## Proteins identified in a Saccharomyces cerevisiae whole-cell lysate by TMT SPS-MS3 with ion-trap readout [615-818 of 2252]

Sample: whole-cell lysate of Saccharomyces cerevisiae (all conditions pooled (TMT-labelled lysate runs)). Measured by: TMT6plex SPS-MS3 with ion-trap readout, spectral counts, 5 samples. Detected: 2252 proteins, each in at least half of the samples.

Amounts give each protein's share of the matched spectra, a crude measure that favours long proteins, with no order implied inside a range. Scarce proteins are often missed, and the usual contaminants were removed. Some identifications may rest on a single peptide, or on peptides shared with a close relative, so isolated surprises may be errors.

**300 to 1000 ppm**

| gene | name |
| --- | --- |
| ACO2 | Homocitrate dehydratase, mitochondrial |
| ADH6 | NADP-dependent alcohol dehydrogenase 6 |
| AKL1 | Serine/threonine-protein kinase AKL1 |
| AMD1 | AMP deaminase |
| APD1 | Actin patches distal protein 1 |
| ARA1 | D-arabinose dehydrogenase [NAD(P)+] heavy chain |
| ARC19 | Actin-related protein 2/3 complex subunit 4 |
| ARC40 | Actin-related protein 2/3 complex subunit 1 |
| ARG4 | Argininosuccinate lyase |
| ARX1 | Probable metalloprotease ARX1 |
| ASP1 | L-asparaginase 1 |
| ATP5 | ATP synthase subunit 5, mitochondrial |
| BAT2 | Branched-chain-amino-acid aminotransferase, cytosolic |
| BNA1 | 3-hydroxyanthranilate 3,4-dioxygenase |
| BRE5 | UBP3-associated protein BRE5 |
| BRO1 | Vacuolar-sorting protein BRO1 |
| CAB3 | Coenzyme A biosynthesis protein 3 |
| CAR1 | Arginase |
| CBF1 | Centromere-binding protein 1 |
| CCT6 | T-complex protein 1 subunit zeta |
| CDC33 | Eukaryotic translation initiation factor 4E |
| CDC53 | Cell division control protein 53 |
| CIR1 | Probable electron transfer flavoprotein subunit beta |
| CKA2 | Casein kinase II subunit alpha' |
| CLC1 | Clathrin light chain |
| COF1 | Cofilin |
| COX6 | Cytochrome c oxidase subunit 6, mitochondrial |
| CSE1 | Importin alpha re-exporter |
| CUE5 | Ubiquitin-binding protein CUE5 |
| CYC8 | General transcriptional corepressor CYC8 |
| DBP3 | ATP-dependent RNA helicase DBP3 |
| DBP9 | ATP-dependent RNA helicase DBP9 |
| DCP2 | m7GpppN-mRNA hydrolase |
| DCS1 | m7GpppX diphosphatase |
| DNM1 | Dynamin-related protein DNM1 |
| DOT5 | Peroxiredoxin DOT5 |
| ECM16 | Probable ATP-dependent RNA helicase DHR1 |
| ECM33 | Cell wall protein ECM33 |
| EFB1 | Elongation factor 1-beta |
| ERG11 | Lanosterol 14-alpha demethylase CYP51 |
| ERV46 | ER-derived vesicles protein ERV46 |
| ETR1 | Enoyl-[acyl-carrier-protein] reductase, mitochondrial |
| FPR3 | Peptidyl-prolyl cis-trans isomerase |
| FPR4 | FK506-binding protein 4 |
| FSF1 | Sideroflexin FSF1 |
| GAS3 | Probable 1,3-beta-glucanosyltransferase GAS3 |
| GAS5 | 1,3-beta-glucanosyltransferase GAS5 |
| GCD7 | Translation initiation factor eIF2B subunit beta |
| GDH2 | NAD-specific glutamate dehydrogenase |
| GGA2 | ADP-ribosylation factor-binding protein GGA2 |
| GLC7 | Serine/threonine-protein phosphatase PP1-2 |
| GLC8 | Protein GLC8 |
| GLO2 | Hydroxyacylglutathione hydrolase, cytoplasmic isozyme |
| GPD2 | Glycerol-3-phosphate dehydrogenase [NAD(+)] 2, mitochondrial |
| GRX1 | Glutaredoxin-1 |
| GSY2 | Glycogen [starch] synthase isoform 2 |
| GTT1 | Glutathione S-transferase 1 |
| HAM1 | Inosine triphosphate pyrophosphatase |
| HAS1 | ATP-dependent RNA helicase HAS1 |
| HEM2 | Delta-aminolevulinic acid dehydratase |
| HFD1 | Fatty aldehyde dehydrogenase HFD1 |
| HHO1 | Histone H1 |
| HHT1 | Histone H3 |
| HMO1 | High mobility group protein 1 |
| HPT1 | Hypoxanthine-guanine phosphoribosyltransferase |
| HRP1 | Nuclear polyadenylated RNA-binding protein 4 |
| HSP12 | 12 kDa heat shock protein |
| HSP82 | ATP-dependent molecular chaperone HSP82 |
| HXT7 | High-affinity hexose transporter HXT7 |
| IDH2 | Isocitrate dehydrogenase [NAD] subunit 2, mitochondrial |
| IDI1 | Isopentenyl-diphosphate delta-isomerase |
| ILV1 | Threonine dehydratase, mitochondrial |
| KAP104 | Importin subunit beta-2 |
| KAP95 | Importin subunit beta-1 |
| KRE33 | RNA cytidine acetyltransferase |
| LCB1 | Serine palmitoyltransferase 1 |
| LHS1 | Heat shock protein 70 homolog LHS1 |
| LSG1 | Large subunit GTPase 1 |
| LYS4 | Homoaconitase, mitochondrial |
| MCM4 | DNA replication licensing factor MCM4 |
| MDM20 | N-terminal acetyltransferase B complex subunit MDM20 |
| MGE1 | GrpE protein homolog, mitochondrial |
| MNN2 | Alpha-1,2-mannosyltransferase MNN2 |
| MNN9 | Mannan polymerase complexes subunit MNN9 |
| MOT2 | General negative regulator of transcription subunit 4 |
| MRP8 | Uncharacterized protein MRP8 |
| MTC1 | Maintenance of telomere capping protein 1 |
| MTR4 | ATP-dependent RNA helicase DOB1 |
| MYO3 | Myosin-3 |
| NFS1 | Cysteine desulfurase, mitochondrial |
| NHP2 | H/ACA ribonucleoprotein complex subunit NHP2 |
| NIC96 | Nucleoporin NIC96 |
| NIF3 | NGG1-interacting factor 3 |
| NMA111 | Pro-apoptotic serine protease NMA111 |
| NOG1 | Nucleolar GTP-binding protein 1 |
| NOP13 | Nucleolar protein 13 |
| NOP7 | Pescadillo homolog |
| OLE1 | Acyl-CoA desaturase 1 |
| OXP1 | 5-oxoprolinase |
| PAN5 | 2-dehydropantoate 2-reductase |
| PBP1 | PAB1-binding protein 1 |
| PCM1 | Phosphoacetylglucosamine mutase |
| PCS60 | Oxalate--CoA ligase |
| PDR16 | Phosphatidylinositol transfer protein PDR16 |
| PDX1 | Pyruvate dehydrogenase complex protein X component, mitochondrial |
| PGA3 | Plasma membrane-associated coenzyme Q6 reductase PGA3 |
| PGM1 | Phosphoglucomutase 1 |
| PHB1 | Prohibitin-1 |
| PHB2 | Prohibitin-2 |
| PHO3 | Constitutive acid phosphatase |
| PHO81 | Phosphate system positive regulatory protein PHO81 |
| PIN3 | [PSI+] inducibility protein 3 |
| PMR1 | Calcium-transporting ATPase 1 |
| PMT1 | Dolichyl-phosphate-mannose--protein mannosyltransferase 1 |
| POB3 | FACT complex subunit POB3 |
| POL30 | Proliferating cell nuclear antigen |
| PPT1 | Serine/threonine-protein phosphatase T |
| PRE3 | Proteasome subunit beta type-1 |
| PRE6 | Proteasome subunit alpha type-4 |
| PRE7 | Proteasome subunit beta type-6 |
| PRM15 | Phosphoribomutase |
| PRO1 | Glutamate 5-kinase |
| PRP43 | Pre-mRNA-splicing factor ATP-dependent RNA helicase PRP43 |
| PRS1 | Ribose-phosphate pyrophosphokinase 1 |
| PRS3 | Ribose-phosphate pyrophosphokinase 3 |
| PUP1 | Proteasome subunit beta type-2 |
| PUT2 | Delta-1-pyrroline-5-carboxylate dehydrogenase, mitochondrial |
| QRI1 | UDP-N-acetylglucosamine pyrophosphorylase |
| RAD23 | UV excision repair protein RAD23 |
| RAP1 | DNA-binding protein RAP1 |
| RAS1 | Ras-like protein 1 |
| RAT1 | 5'-3' exoribonuclease 2 |
| RBG2 | Ribosome-interacting GTPase 2 |
| RBL2 | Tubulin-specific chaperone A |
| RCN2 | Regulator of calcineurin 2 |
| RDL1 | Thiosulfate:glutathione sulfurtransferase |
| REB1 | DNA-binding protein REB1 |
| REE1 | Regulation of enolase protein 1 |
| REG1 | Resistance to glucose repression protein 1 |
| RET2 | Coatomer subunit delta |
| RHO3 | GTP-binding protein RHO3 |
| RIB3 | 3,4-dihydroxy-2-butanone 4-phosphate synthase |
| RKI1 | Ribose-5-phosphate isomerase |
| RLP7 | Ribosome biogenesis protein RLP7 |
| RNA1 | Ran GTPase-activating protein 1 |
| RPA190 | DNA-directed RNA polymerase I subunit RPA190 |
| RPL30 | Large ribosomal subunit protein eL30 |
| RPL33B/RPL33A | Large ribosomal subunit protein eL33B |
| RPL36B | Large ribosomal subunit protein eL36B |
| RPL37A | Large ribosomal subunit protein eL37A |
| RPL37B | Large ribosomal subunit protein eL37B |
| RPN10 | 26S proteasome regulatory subunit RPN10 |
| RPN3 | 26S proteasome regulatory subunit RPN3 |
| RPP2B | Large ribosomal subunit protein P2B |
| RPS22A | Small ribosomal subunit protein uS8A |
| RPS28B/RPS28A | Small ribosomal subunit protein eS28B |
| RPS29A | Small ribosomal subunit protein uS14A |
| RPS29B | Small ribosomal subunit protein uS14B |
| RQC2 | Ribosome quality control complex subunit 2 |
| RRP12 | Ribosomal RNA-processing protein 12 |
| RSN1 | Uncharacterized protein RSN1 |
| SCD6 | Protein SCD6 |
| SEC62 | Translocation protein SEC62 |
| SEG1 | Eisosome protein SEG1 |
| SER2 | Phosphoserine phosphatase |
| SER33 | D-3-phosphoglycerate dehydrogenase 2 |
| SFA1 | S-(hydroxymethyl)glutathione dehydrogenase |
| SFM1 | Protein arginine N-methyltransferase SFM1 |
| SHS1 | Seventh homolog of septin 1 |
| SKI3 | Superkiller protein 3 |
| SLC1 | 1-acyl-sn-glycerol-3-phosphate acyltransferase |
| SMI1 | Cell wall assembly regulator SMI1 |
| SNQ2 | Protein SNQ2 |
| SPA2 | Protein SPA2 |
| SRP1 | Importin subunit alpha |
| SSE2 | Heat shock protein homolog SSE2 |
| SVF1 | Ceramide-binding protein SVF1 |
| SVL3 | Styryl dye vacuolar localization protein 3 |
| TAF14 | Transcription initiation factor TFIID subunit 14 |
| TCB2 | Tricalbin-2 |
| THR1 | Homoserine kinase |
| TMA108 | Protein TMA108 |
| TMA7 | Translation machinery-associated protein 7 |
| TOM40 | Mitochondrial import receptor subunit TOM40 |
| TRP3 | Multifunctional tryptophan biosynthesis protein |
| TUB1 | Tubulin alpha-1 chain |
| TUB2 | Tubulin beta chain |
| TUF1 | Elongation factor Tu, mitochondrial |
| UBP2 | Ubiquitin carboxyl-terminal hydrolase 2 |
| UBP3 | Ubiquitin carboxyl-terminal hydrolase 3 |
| URA5 | Orotate phosphoribosyltransferase 1 |
| UTP20 | U3 small nucleolar RNA-associated protein 20 |
| UTP22 | U3 small nucleolar RNA-associated protein 22 |
| VMA6 | V-type proton ATPase subunit d |
| VPS4 | Vacuolar protein sorting-associated protein 4 |
| WBP1 | Dolichyl-diphosphooligosaccharide--protein glycosyltransferase subunit WBP1 |
| YBL087C | L17A |
| YFR016C | Uncharacterized protein YFR016C |
| YKT6 | Synaptobrevin homolog YKT6 |
| YLR257W | Uncharacterized protein YLR257W |
| YLR287C-A | RPS30A SGDID:S000004278, Chr XII from 713160-713158,712727-712539, reverse complement, Verified ORF, "Protein component of the small (40S) ribosomal subunit |
| YNL208W | Uncharacterized protein YNL208W |
| YPR127W | Putative pyridoxal reductase |
| ZTA1 | Probable quinone oxidoreductase |